ERV41 (ER-derived vesicles protein ERV41), Saccharomyces cerevisiae

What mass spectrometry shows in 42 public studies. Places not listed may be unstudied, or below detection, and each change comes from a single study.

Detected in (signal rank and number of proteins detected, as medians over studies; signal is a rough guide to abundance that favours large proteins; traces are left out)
- cultured cells: no. 1900 of 3700 (36 studies, middle half 1600 to 2000)

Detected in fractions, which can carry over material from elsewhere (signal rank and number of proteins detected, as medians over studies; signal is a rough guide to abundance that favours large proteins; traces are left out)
- cultured cells, ER membranes, Elo3 immunoisolation: no. 110 of 2100 (1 study)
- cultured cells, carbonate-washed membranes: no. 270 of 2900 (1 study)
- cultured cells, ER membranes, Rtn1 immunoisolation: no. 260 of 1600 (1 study)
- cultured cells, vacuolar membrane: no. 540 of 2600 (1 study)
- cultured cells, crude membranes: no. 790 of 3500 (1 study)
- cultured cells, 24,000 g pellet: no. 800 of 3400 (1 study)
- cultured cells, 12,000 g pellet: no. 850 of 3600 (1 study)

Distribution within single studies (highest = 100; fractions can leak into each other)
- fractions of cultured cells: ER membranes, Rtn1 immunoisolation 100, carbonate-washed membranes 52, crude membranes 21, whole 6
- fractions of cultured cells: 12,000 g pellet 100, 24,000 g pellet 95, 6,000 g pellet 77, 1,000 g pellet 75, down to 78,000 g pellet 46

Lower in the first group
- wild-type Saccharomyces cerevisiae cells grown in SCD medium | tunicamycin (4 h) vs untreated | 1.5-fold (n=4)
- Saccharomyces cerevisiae cells | 37 °C for 60 min vs 25 °C, Hsf1-depleted Msn2/4-deleted cells | 1.8-fold (n=3)
- Saccharomyces cerevisiae cells | Hsf1 depletion with Msn2/Msn4 deletion vs wild type, at 37 °C for 60 min | 1.7-fold (n=3)
- sucrose gradient fractions of formaldehyde-crosslinked cytoplasmic extracts from Saccharomyces cerevisiae BY4741 cells | 10 mM 3-AT (15 min) vs untreated, monosome fraction | quantified only in F1 unstressed (n=4)
- clarified lysate of Saccharomyces cerevisiae BY4742 cells from log-phase culture | desiccated and rehydrated soluble fraction vs total lysate | 2.2-fold (n=3)

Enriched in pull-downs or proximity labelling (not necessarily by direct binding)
- cobalt-affinity pull-downs from UV-irradiated Saccharomyces cerevisiae W303 cells | His-Hsc82 pull-down vs untagged strain pull-down | quantified only in His-Hsc82 WT (n=3)
- anti-ALFA pull-downs from Saccharomyces cerevisiae cells | ALFA-tagged Lcb1 pull-down vs untagged control pull-down | 3.1-fold (n=3)
- GFP-Trap pull-downs from baker's yeast cells | Pwp2-GFP pull-down vs GFP alone, both with b2-DHFR clogger induced | quantified only in Pwp2 clogger (n=4)

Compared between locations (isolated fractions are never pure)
- Saccharomyces cerevisiae cells expressing Elo3 bait grown in SCD complete medium | Elo3-isolated ER membranes vs whole cell lysate | 21-fold higher (n=3)
- Saccharomyces cerevisiae cells expressing Rtn1 bait grown in SCD complete medium | Rtn1-isolated ER membranes vs whole cell lysate | 19-fold higher (n=3)